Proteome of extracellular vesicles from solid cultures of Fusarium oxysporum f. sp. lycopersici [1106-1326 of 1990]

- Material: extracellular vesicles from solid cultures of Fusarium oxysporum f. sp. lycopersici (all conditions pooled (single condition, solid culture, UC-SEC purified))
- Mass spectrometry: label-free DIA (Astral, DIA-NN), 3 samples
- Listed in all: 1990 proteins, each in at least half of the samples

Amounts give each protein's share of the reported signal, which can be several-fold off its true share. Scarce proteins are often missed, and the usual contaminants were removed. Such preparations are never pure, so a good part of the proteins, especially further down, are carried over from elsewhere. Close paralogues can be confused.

Mitochondrial phosphate carrier protein (FOTG_05310): 94 ppm; Major facilitator superfamily (MFS) profile domain-containing protein (FOTG_07939): 94 ppm; CFEM domain-containing protein (FOTG_02229): 94 ppm; isopentenyl-diphosphate Delta-isomerase (FOTG_07908): 94 ppm; Translation machinery-associated protein 20 (FOTG_06470): 94 ppm; Regulator of cytoskeleton and endocytosis (FOTG_02929): 94 ppm; Cytochrome b561 domain-containing protein (FOTG_06048): 93 ppm; Coatomer subunit delta (FOTG_03856): 93 ppm; V-type proton ATPase subunit C (FOTG_05900): 93 ppm; Peptide hydrolase (FOTG_17505): 93 ppm; Ricin B lectin domain-containing protein (FOTG_03119): 93 ppm; Vesicle-associated membrane protein-associated protein B (FOTG_03306): 93 ppm; SHSP domain-containing protein (FOTG_05696): 92 ppm; adenine phosphoribosyltransferase (FOTG_17947): 92 ppm; PWWP domain-containing protein (FOTG_05759): 92 ppm; Survival protein SurE-like phosphatase/nucleotidase domain-containing protein (FOTG_02603): 92 ppm; Palmitoyltransferase (FOTG_08482): 92 ppm; Formate-tetrahydrofolate ligase (FOTG_03139): 91 ppm; Vacuolar protein sorting-associated protein 26 (FOTG_05693): 91 ppm; AP complex subunit beta (FOTG_07535): 91 ppm; Phosphotransferase (FOTG_06013): 91 ppm; DNA/pantothenate metabolism flavoprotein C-terminal domain-containing protein (FOTG_01310): 91 ppm; Mannose-1-phosphate guanylyltransferase (FOTG_03353): 91 ppm.
UDP-glucose:glycoprotein glucosyltransferase (FOTG_11026): 91 ppm; Uncharacterized protein (FOTG_10381): 90 ppm; GOLD domain-containing protein (FOTG_08731): 90 ppm; Uncharacterized protein (FOTG_12356): 90 ppm; EF-hand domain-containing protein (FOTG_06284): 90 ppm; ferric-chelate reductase (NADPH) (FOTG_11344): 90 ppm; Histidinolphosphatase-like protein (FOTG_06991): 90 ppm; Uncharacterized protein (FOTG_08614): 90 ppm; Nucleotide-diphospho-sugar transferase domain-containing protein (FOTG_14999): 90 ppm; ADF-H domain-containing protein (FOTG_08424): 90 ppm; Thiamine thiazole synthase (FOTG_09015): 90 ppm; Gluconolactonase (FOTG_10567): 90 ppm; PRP1 splicing factor N-terminal domain-containing protein (FOTG_03167): 90 ppm; Cell division control protein 73 C-terminal domain-containing protein (FOTG_04793): 90 ppm; 1-phosphatidylinositol-4-phosphate 5-kinase (FOTG_06847): 89 ppm; MFS transporter, SP family, sugar:H+ symporter (FOTG_14324): 89 ppm; Uncharacterized protein (FOTG_13149): 89 ppm; Superoxide dismutase (FOTG_02058): 89 ppm; Nucleolar protein 56 (FOTG_07043): 89 ppm; Cuticle-degrading protease (FOTG_14256): 89 ppm; Uncharacterized protein (FOTG_01607): 89 ppm; WSC domain-containing protein (FOTG_06840): 89 ppm; Phosphoenolpyruvate carboxykinase (ATP) (FOTG_01816): 89 ppm.
DNA-directed RNA polymerase I, II, and III subunit RPABC5 (FOTG_04237): 89 ppm; Cytosolic nonspecific dipeptidase (FOTG_02736): 89 ppm; ribose-phosphate diphosphokinase (FOTG_09458): 88 ppm; Guanine nucleotide-binding protein subunit alpha, other (FOTG_03467): 88 ppm; ethanolamine-phosphate cytidylyltransferase (FOTG_12203): 88 ppm; ENTH domain-containing protein (FOTG_01670): 88 ppm; S-(hydroxymethyl)glutathione dehydrogenase (FOTG_03111): 88 ppm; LCCL domain-containing protein (FOTG_00241): 88 ppm; Structural maintenance of chromosomes protein (FOTG_10006): 88 ppm; Aldehyde dehydrogenase (FOTG_02807): 87 ppm; 1-alkyl-2-acetylglycerophosphocholine esterase (FOTG_16529): 87 ppm; AB hydrolase-1 domain-containing protein (FOTG_08432): 87 ppm; Glutathione S-transferase (FOTG_10544): 87 ppm; chitinase (FOTG_14793): 87 ppm; PH domain-containing protein (FOTG_03832): 86 ppm; Rho-GTPase-activating protein 7 (FOTG_01517): 86 ppm; Structural maintenance of chromosomes protein (FOTG_00863): 86 ppm; Heme haloperoxidase family profile domain-containing protein (FOTG_09232): 86 ppm; C-8 sterol isomerase (FOTG_00319): 86 ppm; Peroxisomal hydratase-dehydrogenase-epimerase (FOTG_03437): 86 ppm; RuvB-like helicase (FOTG_07603): 86 ppm; Cytoskeleton assembly control protein SLA2 (FOTG_09262): 86 ppm; Protein DSF2 (FOTG_06000): 86 ppm.
Pst1p (FOTG_00518): 86 ppm; Cytochrome b5 heme-binding domain-containing protein (FOTG_09864): 86 ppm; Uncharacterized protein (FOTG_18605): 85 ppm; L-ascorbate oxidase (FOTG_12127): 85 ppm; 1,4-alpha-glucan-branching enzyme (FOTG_07976): 85 ppm; Pectate lyase domain-containing protein (FOTG_09449): 85 ppm; Serine hydroxymethyltransferase (FOTG_02711): 85 ppm; Uncharacterized protein (FOTG_08528): 85 ppm; SPX domain-containing protein (FOTG_05502): 85 ppm; Cytochrome c oxidase subunit 6, mitochondrial (FOTG_00276): 85 ppm; galacturonan 1,4-alpha-galacturonidase (FOTG_13778): 84 ppm; Arabinogalactan endo-beta-1,4-galactanase (FOTG_19089): 84 ppm; RRM domain-containing protein (FOTG_07441): 84 ppm; F-box domain-containing protein (FOTG_02608): 84 ppm; Endocytosis protein 3 (FOTG_07909): 84 ppm; Alpha-protein kinase vwkA (FOTG_16168): 84 ppm; Magnesium transporter protein 1 (FOTG_02707): 84 ppm; Uncharacterized protein (FOTG_12686): 84 ppm; FAD-dependent oxidoreductase 2 FAD binding domain-containing protein (FOTG_09767): 84 ppm; phosphoserine transaminase (FOTG_07659): 84 ppm; Ribosomal protein L24E (FOTG_01406): 84 ppm; DNA-directed RNA polymerase II subunit RPB11 (FOTG_00795): 83 ppm; Glucose 1-dehydrogenase (FOTG_12989): 83 ppm.
Succinate--CoA ligase (FOTG_02091): 83 ppm; Tripeptidyl aminopeptidase (FOTG_01990): 83 ppm; Exportin-1/Importin-beta-like domain-containing protein (FOTG_07835): 83 ppm; Importin N-terminal domain-containing protein (FOTG_11028): 83 ppm; HMG box domain-containing protein (FOTG_00857): 83 ppm; Small nuclear ribonucleoprotein (FOTG_09205): 83 ppm; NAD-specific glutamate dehydrogenase (FOTG_06537): 83 ppm; NIPA-like protein 2 (FOTG_09138): 83 ppm; DNA-directed RNA polymerase subunit beta (FOTG_04083): 83 ppm; High-affinity iron transporter (FOTG_18009): 82 ppm; ML-like domain-containing protein (FOTG_08637): 82 ppm; Methyltransferase type 11 domain-containing protein (FOTG_12137): 82 ppm; NACHT domain-containing protein (FOTG_12241): 82 ppm; Metal homeostasis protein (FOTG_14190): 82 ppm; Protein FMP42 (FOTG_15504): 82 ppm; CCAAT-binding factor domain-containing protein (FOTG_05904): 82 ppm; Signal recognition particle subunit SRP14 (FOTG_07439): 82 ppm; Translation initiation factor 5A-like N-terminal domain-containing protein (FOTG_01399): 82 ppm; NCS2 family nucleobase:cation symporter-2 (FOTG_00086): 82 ppm; Inositolphosphotransferase Aur1/Ipt1 domain-containing protein (FOTG_10548): 82 ppm; Squalene synthase (FOTG_03750): 81 ppm; 4-aminobutyrate aminotransferase (FOTG_00869): 81 ppm; Glucose-6-phosphate 1-epimerase (FOTG_05406): 81 ppm.
Uncharacterized protein (FOTG_02000): 81 ppm; DNA mismatch repair protein MSH5 (FOTG_05952): 81 ppm; AP-1 complex subunit gamma (FOTG_10017): 81 ppm; Exocyst complex component Sec3 PIP2-binding N-terminal domain-containing protein (FOTG_09393): 81 ppm; Uncharacterized protein (FOTG_05035): 81 ppm; Transcriptional coactivator p15 (PC4) C-terminal domain-containing protein (FOTG_03090): 80 ppm; DUF410 domain protein (FOTG_00312): 80 ppm; Pyridoxamine 5'-phosphate oxidase putative domain-containing protein (FOTG_01521): 80 ppm; NADH-cytochrome b5 reductase (FOTG_04282): 80 ppm; ABC transporter ATP-binding protein ARB1 (FOTG_02103): 80 ppm; ATP-binding cassette, subfamily G (WHITE), member 2 (FOTG_05554): 80 ppm; SEC7 domain-containing protein (FOTG_06596): 80 ppm; Eukaryotic peptide chain release factor subunit 1 (FOTG_00676): 80 ppm; Nucleolar complex-associated protein 3 (FOTG_03887): 80 ppm; SWI/SNF and RSC complexes subunit ssr2 (FOTG_09982): 80 ppm; Major facilitator superfamily transporter (FOTG_02787): 80 ppm; Oxidoreductase (FOTG_02031): 79 ppm; Calcium-transporting ATPase (FOTG_05825): 79 ppm; ATP-dependent RNA helicase (FOTG_13724): 79 ppm; Caffeoyl-CoA O-methyltransferase 2 (FOTG_03047): 79 ppm; Amidase domain-containing protein (FOTG_04433): 79 ppm; Serine/threonine-protein phosphatase 2A 56 kDa regulatory subunit (FOTG_02557): 79 ppm; N-acetyltransferase domain-containing protein (FOTG_06488): 79 ppm.
5'-3' exoribonuclease 1 (FOTG_00816): 78 ppm; Alginate lyase domain-containing protein (FOTG_17829): 78 ppm; 3-phytase (FOTG_05976): 78 ppm; methionine--tRNA ligase (FOTG_01551): 78 ppm; phosphoribosylformylglycinamidine synthase (FOTG_03685): 78 ppm; Protein hob3 (FOTG_02008): 78 ppm; Cysteine proteinase 1, mitochondrial (FOTG_01400): 78 ppm; Carboxylic ester hydrolase (FOTG_13516): 78 ppm; Peptide hydrolase (FOTG_08467): 78 ppm; N-acetyltransferase domain-containing protein (FOTG_13061): 78 ppm; Ribosomal RNA-processing protein 14/surfeit locus protein 6 C-terminal domain-containing protein (FOTG_07501): 78 ppm; 26S protease regulatory subunit 6B (FOTG_06811): 78 ppm; Vesicular-fusion protein sec17 (FOTG_07585): 77 ppm; AMP deaminase (FOTG_05959): 77 ppm; Single-stranded DNA-binding protein RIM1, mitochondrial (FOTG_00945): 77 ppm; ATP-dependent 6-phosphofructokinase (FOTG_03646): 77 ppm; 2-methylcitrate dehydratase (FOTG_09322): 77 ppm; Probable beta-glucosidase G (FOTG_12773): 77 ppm; RRM domain-containing protein (FOTG_08075): 77 ppm; Glucose repression regulatory protein TUP1 (FOTG_09125): 77 ppm; Choline transport protein (FOTG_01883): 77 ppm; Succinate dehydrogenase [ubiquinone] iron-sulfur subunit, mitochondrial (FOTG_04065): 77 ppm; Alpha 1,6-mannosyltransferase (FOTG_03666): 76 ppm.
nitric oxide dioxygenase (FOTG_04491): 76 ppm; Phosphomannomutase (FOTG_00438): 76 ppm; Protein Ras-2 (FOTG_03003): 76 ppm; cAMP-dependent protein kinase regulatory subunit (FOTG_02750): 76 ppm; Murein transglycosylase (FOTG_08233): 76 ppm; 26S protease regulatory subunit 8 (FOTG_05289): 76 ppm; Glycosyl transferase CAP10 domain-containing protein (FOTG_05527): 76 ppm; U1 small nuclear ribonucleoprotein 70kDa (FOTG_01040): 76 ppm; Phospholipid/glycerol acyltransferase domain-containing protein (FOTG_02054): 76 ppm; Poly [ADP-ribose] polymerase (FOTG_02610): 75 ppm; Methyltransferase type 11 domain-containing protein (FOTG_03265): 75 ppm; 6-phosphogluconolactonase (FOTG_00550): 75 ppm; Condensin complex subunit 3 (FOTG_09135): 75 ppm; Minor extracellular protease vpr (FOTG_08523): 75 ppm; leucine--tRNA ligase (FOTG_02452): 75 ppm; Uncharacterized protein (FOTG_09326): 75 ppm; Cell differentiation protein rcd1 (FOTG_09428): 75 ppm; Major facilitator superfamily (MFS) profile domain-containing protein (FOTG_03293): 75 ppm; Transmembrane protein (FOTG_00721): 75 ppm; Cleft lip and palate transmembrane protein 1 (FOTG_07662): 75 ppm; Lysine-specific metallo-endopeptidase domain-containing protein (FOTG_11700): 75 ppm; 26S proteasome regulatory subunit T2 (FOTG_02093): 75 ppm; Replication factor C subunit 2 (FOTG_05756): 75 ppm.
Endonuclease (FOTG_01063): 75 ppm; Major facilitator superfamily (MFS) profile domain-containing protein (FOTG_02280): 75 ppm; Carboxymethylenebutenolidase (FOTG_01371): 75 ppm; Carboxylic ester hydrolase (FOTG_13982): 74 ppm; Uncharacterized protein (FOTG_13330): 74 ppm; EF-hand domain-containing protein (FOTG_06076): 74 ppm; Kri1-like C-terminal domain-containing protein (FOTG_03935): 74 ppm; Cortactin (FOTG_05886): 74 ppm; Hemerythrin-like domain-containing protein (FOTG_14608): 74 ppm; Endonuclease/exonuclease/phosphatase domain-containing protein (FOTG_13269): 74 ppm; FAD/NAD(P)-binding domain-containing protein (FOTG_09688): 74 ppm; NADH-cytochrome b5 reductase (FOTG_00652): 74 ppm; ATPase (FOTG_09006): 74 ppm; DDHD domain-containing protein (FOTG_07952): 74 ppm; Peptidase M14 carboxypeptidase A domain-containing protein (FOTG_01952): 73 ppm; TRUD domain-containing protein (FOTG_00913): 73 ppm; GTP cyclohydrolase II (FOTG_00113): 73 ppm; AB hydrolase-1 domain-containing protein (FOTG_10853): 73 ppm; DUF2433 domain-containing protein (FOTG_09387): 73 ppm; Protein lsb5 (FOTG_01550): 73 ppm; Agmatinase (FOTG_03866): 73 ppm; Topoisomerase 1-associated factor 1 (FOTG_00799): 73 ppm; Leptomycin B resistance protein pmd1 (FOTG_00727): 73 ppm.
Zn(2)-C6 fungal-type domain-containing protein (FOTG_06598): 73 ppm; AGC/AKT protein kinase (FOTG_02670): 72 ppm; Importin N-terminal domain-containing protein (FOTG_15266): 72 ppm; Amino acid transporter transmembrane domain-containing protein (FOTG_03308): 72 ppm; FACT complex subunit (FOTG_02919): 72 ppm; Gamma interferon inducible lysosomal thiol reductase (FOTG_07799): 72 ppm; Oxidoreductase (FOTG_01473): 72 ppm; Transformation/transcription domain-associated protein (FOTG_02364): 72 ppm; Lysophospholipid acyltransferase (FOTG_09095): 72 ppm; C2H2-type domain-containing protein (FOTG_09329): 71 ppm; Phosphatidic acid phosphatase type 2/haloperoxidase domain-containing protein (FOTG_05852): 71 ppm; rhomboid protease (FOTG_11041): 71 ppm; Translation initiation factor RLI1 (FOTG_00452): 71 ppm; Uncharacterized protein (FOTG_09363): 71 ppm.